Xenopus tropicalis rab5b (RAB5B, member RAS oncogene family)

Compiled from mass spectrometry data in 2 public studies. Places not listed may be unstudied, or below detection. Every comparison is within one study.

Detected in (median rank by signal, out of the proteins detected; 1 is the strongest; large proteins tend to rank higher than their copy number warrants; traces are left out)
- toe tip	#1100 of 2300 (1 study)
- back skin	#1100 of 2100 (1 study)
- embryo	#1100 of 1900 (1 study)

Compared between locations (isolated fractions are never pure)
- Xenopus tropicalis | clawed inner toe tips vs back skin | 11x lower (n=3)